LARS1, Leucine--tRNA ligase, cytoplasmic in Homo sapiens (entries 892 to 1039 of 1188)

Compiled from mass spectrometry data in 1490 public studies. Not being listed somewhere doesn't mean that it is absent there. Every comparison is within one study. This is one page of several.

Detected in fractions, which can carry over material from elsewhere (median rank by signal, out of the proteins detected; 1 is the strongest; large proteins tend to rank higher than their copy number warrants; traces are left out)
TOM-1 cells, cell surface  rank 340 of 2300 (1 study)
fetal cortex cerebroids, insoluble extracellular matrix fraction  rank 360 of 2500 (1 study)
MEG-01 cells, secretome  rank 350 of 2300 (1 study)
LNCaP cells, extracellular vesicles  rank 450 of 3800 (1 study)
HL-60 cells, nucleus  rank 270 of 1300 (1 study)
MM.1S cells, cell surface  rank 410 of 2900 (1 study)
virions (Zaire ebolavirus with Homo sapiens)  rank 440 of 3300 (1 study)
PC-3 cells, extracellular vesicles  rank 460 of 3600 (1 study)
T128 cells, cell surface  rank 400 of 2800 (1 study)
BLaER1 cells, chromatin  rank 540 of 4800 (1 study)
glioblastoma cells, culture medium  rank 370 of 2300 (1 study)
MHCC97L cells, extracellular vesicles  rank 300 of 1500 (1 study)
SEM cells, cell surface  rank 390 of 2400 (1 study)
MCF-7 cells, extracellular vesicles  rank 370 of 2000 (2 studies, 230 to 500)
Ewing sarcoma xenograft tumors, plasma membrane (Homo sapiens with Mus musculus)  rank 360 of 1800 (1 study)
KE-37 cells, centrosomes  rank 460 of 3000 (1 study)
engineered vascular tissue, ECM-enriched extract (guanidine)  rank 740 of 7800 (1 study)
NCI-H358 cells in decellularized lung scaffold, extracellular matrix extract (Homo sapiens with Rattus norvegicus)  rank 460 of 3000 (1 study)
AC16 cells, extracellular vesicles  rank 380 of 2000 (1 study)
SW480 cells, extracellular vesicles  rank 380 of 2000 (1 study)
HCT116 cells, extracellular vesicles  rank 360 of 1800 (1 study)
bone marrow mesenchymal stromal cells, culture medium  rank 370 of 1900 (1 study)
BEAS-2B cells, cytoplasm  rank 530 of 3800 (1 study)
RS4;11 cells, cell surface  rank 440 of 2600 (1 study)
virions (Human betaherpesvirus 5 with Homo sapiens)  rank 420 of 2300 (2 studies, 350 to 490)
LAPC-4 cells, extracellular vesicles  rank 660 of 5600 (1 study)
HT-1197 cells, amyloid fraction  rank 350 of 1500 (1 study)
MHCCLM3 cells, extracellular vesicles  rank 350 of 1500 (1 study)
HIPEC cells, extracellular vesicles (Homo sapiens with Human betaherpesvirus 5)  rank 440 of 2300 (1 study)
iPSC-derived cardiac fibroblast matrix, decellularized extracellular matrix  rank 710 of 5700 (1 study)
cerebral cortex, synaptoneurosomes  rank 700 of 5400 (1 study)
PC-3 cells, membranes  rank 650 of 4600 (1 study)
RKO cells, culture medium  rank 460 of 2200 (1 study)
vascular smooth muscle cells, extracellular vesicles  rank 610 of 3900 (1 study)
REH cells, cell surface  rank 470 of 2300 (1 study)
brain microvascular endothelial cells, extracellular vesicles  rank 390 of 1500 (1 study)
foreskin fibroblasts, cytoplasm  rank 770 of 5900 (1 study)
iPSC-derived astrocytes, extracellular vesicles (Homo sapiens with JC polyomavirus)  rank 610 of 3600 (1 study)
HBEC34-KT cells, culture medium  rank 720 of 5000 (1 study)
U937 cells, culture medium  rank 460 of 2100 (1 study)
pancreatic cancer cell lines, cell surface  rank 600 of 3600 (1 study)
kidney organoids, extracellular matrix  rank 610 of 3500 (1 study)
HF-TERT fibroblasts, cell surface (Homo sapiens with human cytomegalovirus)  rank 430 of 1700 (1 study)
PLB-985 cells, extracellular vesicles (Homo sapiens with Aspergillus fumigatus)  rank 430 of 1500 (1 study)
HT-29 cells, extracellular vesicles  rank 530 of 2300 (1 study)
iPSC-derived astrocytes, extracellular vesicles  rank 670 of 3600 (1 study)
AGS cells, extracellular vesicles (Homo sapiens with Helicobacter pylori)  rank 440 of 1600 (1 study)
apoptotic bodies, extracellular vesicles  rank 530 of 2200 (1 study)
SH-SY5Y cells, mitochondria  rank 610 of 3000 (1 study)
breast adipose tissue, extracellular vesicles  rank 540 of 2300 (1 study)
MDA-MB-231 cells, cytosol  rank 750 of 4200 (1 study)
substantia nigra, neuromelanin granules  rank 490 of 1800 (1 study)
HNSCC cell lines, culture medium  rank 650 of 3000 (1 study)
HCT116 cells, membranes  rank 670 of 3100 (2 studies, 250 to 1100)
HEK293F cells, microsomes  rank 720 of 3500 (1 study)
engineered vascular tissue, soluble extract  rank 1100 of 8100 (1 study)
COLO 205 cells, culture medium  rank 580 of 2200 (1 study)
HEK293 cells, culture medium  rank 620 of 2500 (1 study)
HEK293 cells, mitochondria  rank 1000 of 6900 (3 studies, 680 to 1700)
brain white matter, myelin  rank 840 of 4600 (1 study)
fibroblasts, nucleus (Homo sapiens with Murine respirovirus)  rank 1000 of 6600 (1 study)
EBV B lymphoblastoid cells, cell surface  rank 670 of 2700 (1 study)
SUIT-2 cells, culture medium  rank 560 of 1900 (1 study)
MDS-L cells, nucleus  rank 630 of 2400 (1 study)
stem cells from human exfoliated deciduous teeth, culture medium  rank 590 of 2100 (1 study)
breast fibroblasts, extracellular vesicles  rank 560 of 1900 (1 study)
fibroblasts, nucleus  rank 1000 of 6600 (1 study)
Jurkat cells, nucleus  rank 570 of 1900 (1 study)
HT-29 cells, culture medium  rank 610 of 2200 (1 study)
HCT116 cells, nucleus  rank 710 of 2900 (2 studies, 580 to 830)
HIPEC cells, extracellular vesicles  rank 630 of 2200 (1 study)
fetal cortex cerebroids, soluble ECM fraction  rank 710 of 2800 (1 study)
angular gyrus, Sarkosyl-soluble fraction  rank 860 of 4000 (1 study)
MIA PaCa-2 cells, culture medium  rank 700 of 2500 (1 study)
A549 cells, early endosomes (Homo sapiens with Influenza A virus)  rank 1200 of 7400 (1 study)
NCCIT cells, membranes  rank 820 of 3400 (1 study)
HEK293 cells, exported nanoparticle-condensate complexes  rank 710 of 2500 (1 study)
HCT116 cells, culture medium  rank 690 of 2400 (1 study)
PANC-1 cells, extracellular vesicles  rank 730 of 2500 (1 study)
fetal cortex cerebroids, cellular CHAPS-soluble fraction  rank 760 of 2700 (1 study)
U2OS cells, microtubule-enriched residue  rank 810 of 2800 (1 study)
K562 cells, lysosomes  rank 940 of 3700 (1 study)
bronchial epithelial cells, mucus  rank 970 of 4000 (1 study)
retina, lysis buffer extract  rank 1000 of 4400 (1 study)
HUVEC, culture medium  rank 880 of 3100 (1 study)
nasal epithelial cells, mucus  rank 1000 of 4000 (1 study)
iPSC-derived motor neurons, synaptosomes  rank 940 of 3300 (1 study)
A549 cells, late endosomes (Homo sapiens with Influenza A virus)  rank 1400 of 7200 (1 study)
spinal cord, synaptoneurosomes  rank 1200 of 5500 (1 study)
cerebral cortex, microvessels  rank 1300 of 6100 (1 study)
HEK293 cells, Sarkosyl-soluble fraction  rank 1000 of 3300 (1 study)
NLF cells, plasma membrane  rank 1100 of 4300 (1 study)
16HBE14o- cells, microvesicles  rank 1100 of 3800 (1 study)
HEK293 cells, nucleoplasm  rank 1200 of 4000 (1 study)
neuroblastoma xenograft, plasma membrane  rank 1200 of 4300 (1 study)
NB-EBC1 cells, plasma membrane  rank 1300 of 5000 (1 study)
HEK293F cells, nucleus  rank 1300 of 5100 (1 study)
retina, RIPA buffer extract  rank 1300 of 4600 (1 study)
NBL-S cells, plasma membrane  rank 1400 of 4800 (1 study)
SK-N-BE(2)-C cells, plasma membrane  rank 1500 of 4900 (1 study)
glioblastoma cells, mitochondria-associated membranes  rank 2100 of 7500 (1 study)

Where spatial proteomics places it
cytosol  U2OS cells, THP-1 cells, HaCaT cells, A549 cells
dense cytosol  MRC-5 cells, fibroblasts

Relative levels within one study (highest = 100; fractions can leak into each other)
thyroid cancer cells 100, pleura cancer cell lines 81, kidney cancer cell lines 81, haematopoietic and lymphoid cancer cell lines 77, down to endometrium cancer cell lines 39
PC-3 cells 100, RERF-LC-KJ cells 100, ABC-1 cells 11
induced pluripotent stem cells 100, cortical neurons 55, neural progenitor cells 39
hepatocytes 100, hepatic stellate cells 29, liver sinusoidal endothelial cells 18, Kupffer cells 5
KOPN-8 cells cell surface 100, BV-173 cells cell surface 98, BEL-1 cells cell surface 86, SUP-B15 cells cell surface 78, down to EBV B lymphoblastoid cells cell surface 23
HL-60 cells 100, MV4-11 cells 98, PLB-985 cells 97, RS4;11 cells 89, down to KG-1a cells 35
A375 cells 100, SH-4 cells 64, G-361 cells 58, SK-MEL-1 cells 53, down to RPMI-7951 cells 44
COR-L24 cells 100, TT cells 73, SU.86.86 cells 50, KYSE-270 cells 46
embryonic stem cells 100, 2102Ep cells 82, foreskin fibroblasts 50
fractions of trophectoderm stem cells: nanovesicles 100, whole 72, extracellular vesicles 44
SNU-182 cells 100, HuH-1 cells 83, HLE cells 82, SNU-387 cells 78, down to Huh7 cells 42
K562 cells 100, SK-MEL-2 cells 92, Jurkat cells 77, LPS141 cells 74, down to MCF7 cells 36
AsPC-1 cells 100, SW1990 cells 91, HPAC cells 73, MIA PaCa-2 cells 69, down to PANC-1 cells 54
RKO cells 100, LNCaP cells 95, Jurkat cells 89, K562 cells 58, down to U2OS cells 35
SNU-182 cells 100, HuH-1 cells 84, HLE cells 83, SNU-387 cells 77, down to Huh7 cells 42
PANC-1 cells 100, PANC-1 and stellate cell co-culture 94, pancreatic stellate cells 17
OVSAHO cells 100, NIH:OVCAR-3 cells 70, A2780 cells 68, KURAMOCHI cells 68, down to JHOC-5 cells 47
bone marrow reticulocytes 100, reticulocytes 37
fractions of neural stem cells: cytosol 100, whole 84, nucleus 34
fractions of MDA-MB-231 cells: small extracellular vesicles 100, blebbisomes 43, motile vesicles 29, large extracellular vesicles 17

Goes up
EBV infection (2 days) vs uninfected [primary B cells isolated from human peripheral blood and cultured]: 1.4× (n=3)
EBV infection (4 days) vs uninfected [primary B cells isolated from human peripheral blood and cultured]: 1.4× (n=3)
EBV infection (7 days) vs uninfected [primary B cells isolated from human peripheral blood and cultured]: 1.5× (n=3)
EBV infection (14 days) vs uninfected [primary B cells isolated from human peripheral blood and cultured]: 1.4× (n=3)
EBV infection (28 days) vs uninfected [primary B cells isolated from human peripheral blood and cultured]: 1.3× (n=3)
leukocyte adhesion deficiency vs healthy [purified blood neutrophil granulocytes from humans]: 1.7× (n=3)
7 days storage vs immediate processing, citrate tube [large extracellular vesicles isolated from blood plasma of healthy adults]: 13× (n=3)
bone marrow (immature) reticulocytes vs circulating reticulocytes [human bone marrow reticulocytes vs human circulating reticulocytes isolated from peripheral blood]: 2.6× (n=4)
SARS-CoV-2 infection (24 h) vs mock [human Calu-3 cells]: 1.5× (n=3)
48 h after BCR stimulation vs before stimulation [primary chronic lymphocytic leukemia B cells from peripheral blood of patients, cultured ex vivo]: 1.7× (n=6)
96 h after BCR stimulation vs before stimulation [primary chronic lymphocytic leukemia B cells from peripheral blood of patients, cultured ex vivo]: 2× (n=6)
colon tumour vs non-tumour mucosa [extracellular vesicles isolated from the interstitium of human colon tissue]: 2.7× (n=10)
MG132 vs DMSO in cysteine-free medium [human HEK293T cells]: 1.6× (n=4)
HNF4A DNA-binding domain deletion vs wild type, at day 9 [hepatic progenitor cells (day 9 of differentiation) derived from human embryonic stem cells]: 1.5× (n=4)
HNF4A DNA-binding domain deletion vs wild type, at day 16 [immature hepatocytes (day 16 of differentiation) derived from human embryonic stem cells]: 2.4× (n=4)
25 µM mitragynine (24 h) vs DMSO vehicle [human HT-29 colorectal adenocarcinoma cells]: 1.5× (n=5)
iPSC 201B7 vs parental dermal fibroblasts [human induced pluripotent stem cells 201B7 vs human dermal fibroblasts HDF1388 in culture]: 1.7× (n=3)
differentiation day 4 (96 h) vs proliferating myoblasts (day -1) [immortalized human KM155C25 skeletal muscle satellite cells]: 1.5× (n=3)
hepatocellular carcinoma tumor vs adjacent non-tumor tissue [liver tissue from patients with hepatocellular carcinoma]: 2× (n=124)
lymphocyte-rich hepatocellular carcinoma vs adjacent normal tissue [formalin-fixed paraffin-embedded liver tissue from patients with hepatocellular carcinoma]: 2× (n=13)
palbociclib (7 days) vs DMSO [serum-free culture medium of human MDA-MB-231 breast cancer cells]: 1.3× (n=3)
signet ring carcinoma cells vs non-cancerous epithelial cells [laser-microdissected cells from formalin-fixed prostate tissue of a patient with signet ring cell carcinoma]: 1.7× (n=3)
48 h after enzymatic dissociation vs undissociated monolayer [human induced pluripotent stem cell-derived retinal pigment epithelium monolayers]: 1.3× (n=3)
10 µM TBBPA vs DMSO (8 days) [in vitro differentiated human SGBS adipocytes]: 1.5× (n=4)
TNF plus cycloheximide (4 h) vs before treatment [culture supernatant of human THP-1 cells]: 1.7× (n=4)